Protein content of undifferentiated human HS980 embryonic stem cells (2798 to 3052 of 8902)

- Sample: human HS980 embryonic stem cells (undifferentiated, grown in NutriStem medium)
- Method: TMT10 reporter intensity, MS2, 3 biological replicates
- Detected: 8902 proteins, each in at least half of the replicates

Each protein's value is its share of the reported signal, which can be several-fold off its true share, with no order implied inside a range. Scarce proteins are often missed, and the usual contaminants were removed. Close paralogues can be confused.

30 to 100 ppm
- ABCD3 – ATP-binding cassette sub-family D member 3
- ACSS2 – Acetyl-coenzyme A synthetase, cytoplasmic
- ACY1 – Aminoacylase-1
- ADO – 2-aminoethanethiol dioxygenase
- AFG2B – ATPase family gene 2 protein homolog B
- AKR7A2 – Aflatoxin B1 aldehyde reductase member 2
- ALDH1L2 – Mitochondrial 10-formyltetrahydrofolate dehydrogenase
- ALG2 – Alpha-1,3/1,6-mannosyltransferase ALG2
- ANKZF1 – tRNA endonuclease ANKZF1
- ANP32B – Acidic leucine-rich nuclear phosphoprotein 32 family member B
- APLP2 – Amyloid beta precursor like protein 2
- APPL2 – DCC-interacting protein 13-beta
- ARF4 – ADP-ribosylation factor 4
- ARHGAP10 – Rho GTPase-activating protein 10
- ARID4B – AT-rich interactive domain-containing protein 4B
- ARMC10 – Armadillo repeat-containing protein 10
- ASCC1 – Activating signal cointegrator 1 complex subunit 1
- ATM – Serine-protein kinase ATM
- ATP5MG – ATP synthase F(0) complex subunit g, mitochondrial
- ATP6AP1 – V-type proton ATPase subunit S1
- ATP6V0A1 – V-type proton ATPase 116 kDa subunit a 1
- ATP6V0D1 – V-type proton ATPase subunit d 1
- ATP6V1H – V-type proton ATPase subunit H
- BAG3 – BAG family molecular chaperone regulator 3
- BCL9L – B-cell CLL/lymphoma 9-like protein
- BTAF1 – TATA-binding protein-associated factor 172
- C11orf98 – Uncharacterized protein C11orf98
- C15orf38-AP3S2 – Arpin
- C9orf78 – Splicing factor C9orf78
- CAP2 – Adenylyl cyclase-associated protein 2
- CAT – Catalase
- CCDC50 – Coiled-coil domain-containing protein 50
- CCS – Copper chaperone for superoxide dismutase
- CD2BP2 – CD2 antigen cytoplasmic tail-binding protein 2
- CD44 – CD44 antigen
- CDK7 – Cyclin-dependent kinase 7
- CFL2 – Cofilin-2
- CHAF1B – Chromatin assembly factor 1 subunit B
- CHP1 – Calcineurin B homologous protein 1
- CHTF18 – Chromosome transmission fidelity protein 18 homolog
- CLDN6 – Claudin-6
- CNOT4 – CCR4-NOT transcription complex subunit 4
- CNPY2 – Canopy FGF signaling regulator 2
- COBL – Protein cordon-bleu
- COG4 – Conserved oligomeric Golgi complex subunit 4
- COG7 – Conserved oligomeric Golgi complex subunit 7
- COPS6 – COP9 signalosome complex subunit 6
- CORO1A – Coronin-1A
- COX5B – Cytochrome c oxidase subunit 5B, mitochondrial
- CPT1A – Carnitine O-palmitoyltransferase 1, liver isoform
- CPVL – Probable serine carboxypeptidase CPVL
- CSRP1 – Cysteine and glycine-rich protein 1
- CSTB – Cystatin-B
- CTH – Cystathionine gamma-lyase
- CWC22 – Pre-mRNA-splicing factor CWC22 homolog
- CYB5A – Cytochrome b5
- DAPK3 – Death-associated protein kinase 3
- DCAF7 – DDB1- and CUL4-associated factor 7
- DHRS7 – Dehydrogenase/reductase SDR family member 7
- DLG3 – Disks large homolog 3
- DLG5 – Disks large homolog 5
- DLGAP4 – Disks large-associated protein 4
- DNAJA3 – DnaJ homolog subfamily A member 3, mitochondrial
- DNAJB14 – DnaJ homolog subfamily B member 14
- DOCK5 – Dedicator of cytokinesis protein 5
- DTD1 – D-aminoacyl-tRNA deacylase 1
- ECI1 – Enoyl-CoA delta isomerase 1, mitochondrial
- EEFSEC – Selenocysteine-specific elongation factor
- EIF2B1 – Translation initiation factor eIF2B subunit alpha
- EIF6 – Eukaryotic translation initiation factor 6
- EPS8L2 – Epidermal growth factor receptor kinase substrate 8-like protein 2
- ERAP1 – Endoplasmic reticulum aminopeptidase 1
- ERCC2 – General transcription and DNA repair factor IIH helicase subunit XPD
- ERGIC3 – Endoplasmic reticulum-Golgi intermediate compartment protein 3
- ERMP1 – Endoplasmic reticulum metallopeptidase 1
- ESD – S-formylglutathione hydrolase
- EZH2 – Histone-lysine N-methyltransferase EZH2
- FAHD2A – Oxaloacetate tautomerase FAHD2A, mitochondrial
- FAM114A2 – Protein FAM114A2
- FBXO30 – F-box only protein 30
- FERMT1 – Fermitin family homolog 1
- FHL3 – Four and a half LIM domains protein 3
- FHOD1 – FH1/FH2 domain-containing protein 1
- FIP1L1
- FNBP1 – Formin-binding protein 1
- FRYL – Protein furry homolog-like
- GALNT1 – Polypeptide N-acetylgalactosaminyltransferase 1
- GCA – Grancalcin
- GET3 – ATPase GET3
- GGA2 – ADP-ribosylation factor-binding protein GGA2
- GMPR2 – GMP reductase 2
- GPATCH4 – G patch domain-containing protein 4
- GPX1 – Glutathione peroxidase 1
- GTPBP10 – GTP-binding protein 10
- GYG2 – Glycogenin-2
- HEATR3 – HEAT repeat-containing protein 3
- HELZ – Probable helicase with zinc finger domain
- HEPH – Hephaestin
- HIP1R – Huntingtin-interacting protein 1-related protein
- HMGN4 – High mobility group nucleosome-binding domain-containing protein 4
- HSDL1 – Inactive hydroxysteroid dehydrogenase-like protein 1
- HSPA4L – Heat shock 70 kDa protein 4L
- IGFBP2 – Insulin-like growth factor-binding protein 2
- INSR – Insulin receptor
- ISY1 – Pre-mRNA-splicing factor ISY1 homolog
- ITGA2 – Integrin alpha-2
- ITGA5 – Integrin alpha-5
- KSR1 – Kinase suppressor of Ras 1
- L1RE1 – LINE-1 retrotransposable element ORF1 protein
- LEMD2 – LEM domain-containing protein 2
- LEO1 – RNA polymerase-associated protein LEO1
- LIMD1 – LIM domain-containing protein 1
- LRRC8A – Volume-regulated anion channel subunit LRRC8A
- LSM12 – Protein LSM12
- LYPLA1 – Acyl-protein thioesterase 1
- MACROH2A2 – Core histone macro-H2A.2
- MAGED4 – Melanoma-associated antigen D4
- MAP2K2 – Dual specificity mitogen-activated protein kinase kinase 2
- MAP4K3 – Mitogen-activated protein kinase kinase kinase kinase 3
- MAPK3 – Mitogen-activated protein kinase 3
- MAPK8 – Mitogen-activated protein kinase 8
- MB21D2 – Nucleotidyltransferase MB21D2
- MED12 – Mediator of RNA polymerase II transcription subunit 12
- MEN1 – Menin
- MICU1 – Calcium uptake protein 1, mitochondrial
- MKLN1 – Muskelin
- MOSPD2 – Motile sperm domain-containing protein 2
- MRPL38 – Large ribosomal subunit protein mL38
- MRPS15 – Small ribosomal subunit protein uS15m
- MRPS2 – Small ribosomal subunit protein uS2m
- MSTO1 – Protein misato homolog 1
- MYCBP – c-Myc-binding protein
- MYCBP2 – E3 ubiquitin-protein ligase MYCBP2
- NAPG – Gamma-soluble NSF attachment protein
- NBAS – NBAS subunit of NRZ tethering complex
- NBEAL2 – Neurobeachin-like protein 2
- NBN – Nibrin
- NCAPD3 – Condensin-2 complex subunit D3
- NDUFA9 – NADH dehydrogenase [ubiquinone] 1 alpha subcomplex subunit 9, mitochondrial
- NDUFAF2 – NADH dehydrogenase [ubiquinone] 1 alpha subcomplex assembly factor 2
- NDUFV2 – NADH dehydrogenase [ubiquinone] flavoprotein 2, mitochondrial
- NEDD1 – Protein NEDD1
- NELFA – Negative elongation factor A
- NOC4L – Nucleolar complex protein 4 homolog
- NSUN5 – 28S rRNA (cytosine-C(5))-methyltransferase
- NT5C3B – 7-methylguanosine phosphate-specific 5'-nucleotidase
- OFD1 – Centriole and centriolar satellite protein OFD1
- OLFML3 – Olfactomedin-like protein 3
- ORC4 – Origin recognition complex subunit 4
- OSBPL3 – Oxysterol-binding protein-related protein 3
- P4HA2 – Prolyl 4-hydroxylase subunit alpha-2
- PALM3 – Paralemmin-3
- PARVA – Alpha-parvin
- PATL1 – Protein PAT1 homolog 1
- PAWR – PRKC apoptosis WT1 regulator protein
- PBK – Lymphokine-activated killer T-cell-originated protein kinase
- PFDN6 – Prefoldin subunit 6
- PGLS – 6-phosphogluconolactonase
- PHF8 – Histone lysine demethylase PHF8
- PIGT – GPI-anchor transamidase component PIGT
- PLBD2 – Putative phospholipase B-like 2
- PLPBP – Pyridoxal phosphate homeostasis protein
- PLS1 – Plastin-1
- POLR2G – DNA-directed RNA polymerase II subunit RPB7
- PPP1R9B – Neurabin-2
- PPP2R5A – Serine/threonine-protein phosphatase 2A 56 kDa regulatory subunit alpha isoform
- PPP4R2 – Serine/threonine-protein phosphatase 4 regulatory subunit 2
- PRKACA – cAMP-dependent protein kinase catalytic subunit alpha
- PRKAR2B – cAMP-dependent protein kinase type II-beta regulatory subunit
- PRKCA – Protein kinase C alpha type
- PRMT7 – Protein arginine N-methyltransferase 7
- PRR14L – Protein PRR14L
- PRRC1 – Protein PRRC1
- PSME2 – Proteasome activator complex subunit 2
- PTGR1 – Prostaglandin reductase 1
- PYM1 – Partner of Y14 and mago
- QPRT – Nicotinate-nucleotide pyrophosphorylase [carboxylating]
- RAB35 – Ras-related protein Rab-35
- RAB6B – Ras-related protein Rab-6B
- RABEP2 – Rab GTPase-binding effector protein 2
- RABL3 – Rab-like protein 3
- RACGAP1 – Rac GTPase-activating protein 1
- RAD54L2 – Helicase ARIP4
- RBM8A – RNA-binding protein 8A
- RCOR2 – REST corepressor 2
- RGPD3 – RanBP2-like and GRIP domain-containing protein 3
- RHEB – GTP-binding protein Rheb
- RHOT1 – Mitochondrial Rho GTPase 1
- RHPN2 – Rhophilin-2
- RPA2 – Replication protein A 32 kDa subunit
- RPIA – Ribose-5-phosphate isomerase
- RPL38 – Large ribosomal subunit protein eL38
- RPS19BP1 – Active regulator of SIRT1
- RPS6KA3 – Ribosomal protein S6 kinase alpha-3
- RRAS – Ras-related protein R-Ras
- RRP36 – Ribosomal RNA processing protein 36 homolog
- SCAF1 – Splicing factor, arginine/serine-rich 19
- SCML2 – Sex comb on midleg-like protein 2
- SDE2 – Splicing regulator SDE2
- SEC11A – Signal peptidase complex catalytic subunit SEC11A
- SKA1 – SKA complex subunit 1
- SLC38A1 – Sodium-coupled neutral amino acid symporter 1
- SLC44A2 – Choline transporter-like protein 2
- SLC7A3 – Cationic amino acid transporter 3
- SLU7 – Pre-mRNA-splicing factor SLU7
- SMC6 – Structural maintenance of chromosomes protein 6
- SMNDC1 – Survival of motor neuron-related-splicing factor 30
- SMTN – Smoothelin
- SNAPC4 – snRNA-activating protein complex subunit 4
- SNRPF – Small nuclear ribonucleoprotein F
- SNX17 – Sorting nexin-17
- SNX3 – Sorting nexin-3
- SNX4 – Sorting nexin-4
- SNX9 – Sorting nexin-9
- SOD2 – Superoxide dismutase [Mn], mitochondrial
- SRRM1 – Serine/arginine repetitive matrix protein 1
- SRSF4 – Serine/arginine-rich splicing factor 4
- STK38 – Serine/threonine-protein kinase 38
- STRIP1 – Striatin-interacting protein 1
- STX7 – Syntaxin-7
- SUDS3 – Sin3 histone deacetylase corepressor complex component SDS3
- SUOX – Sulfite oxidase, mitochondrial
- TASOR – Protein TASOR
- TBC1D9B – TBC1 domain family member 9B
- TCEAL5 – Transcription elongation factor A protein-like 5
- TMEM33 – Transmembrane protein 33
- TP53RK – EKC/KEOPS complex subunit TP53RK
- TRA2A – Transformer-2 protein homolog alpha
- TRAPPC11 – Trafficking protein particle complex subunit 11
- TRIM2 – Tripartite motif-containing protein 2
- TRIM5 – Tripartite motif-containing protein 5
- TRIML2 – Probable E3 ubiquitin-protein ligase TRIML2
- TRIP13 – Pachytene checkpoint protein 2 homolog
- TUT4 – Terminal uridylyltransferase 4
- UAP1 – UDP-N-acetylhexosamine pyrophosphorylase
- UBE2Z – Ubiquitin-conjugating enzyme E2 Z
- UBLCP1 – Ubiquitin-like domain-containing CTD phosphatase 1
- UBR7 – Putative E3 ubiquitin-protein ligase UBR7
- UCHL3 – Ubiquitin carboxyl-terminal hydrolase isozyme L3
- UCKL1 – Uridine-cytidine kinase-like 1
- USP36 – Ubiquitin carboxyl-terminal hydrolase 36
- VPS36 – Vacuolar protein-sorting-associated protein 36
- VSNL1 – Visinin-like protein 1
- VTI1B – Vesicle transport through interaction with t-SNAREs homolog 1B
- WASF2 – Actin-binding protein WASF2
- WDR26 – WD repeat-containing protein 26
- WDR77 – Methylosome protein WDR77
- XIAP – E3 ubiquitin-protein ligase XIAP
- YAP1 – Transcriptional coactivator YAP1
- YTHDF1 – YTH domain-containing family protein 1
- ZC2HC1A – Zinc finger C2HC domain-containing protein 1A
- ZNF106 – Zinc finger protein 106
- ZNF598 – E3 ubiquitin-protein ligase ZNF598
- ZNF724 – Zinc finger protein 724
- ZNF93 – Zinc finger protein 93